PE 24:1_18:2

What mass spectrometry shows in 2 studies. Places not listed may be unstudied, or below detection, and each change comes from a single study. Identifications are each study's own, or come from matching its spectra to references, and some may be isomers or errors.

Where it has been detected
* aerial parts (Arabidopsis thaliana); 1 study
* shoot (Arabidopsis thaliana); 1 study
* MIA PaCa-2 cells (Homo sapiens); 1 study
* PANC-1 cells (Homo sapiens); 1 study

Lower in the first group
* upper-ground parts of 17-day-old Arabidopsis thaliana Col-0 plants grown on agar plates | heat stress (38 °C, 1 day) vs control (22 °C) | 6.7-fold (n=3)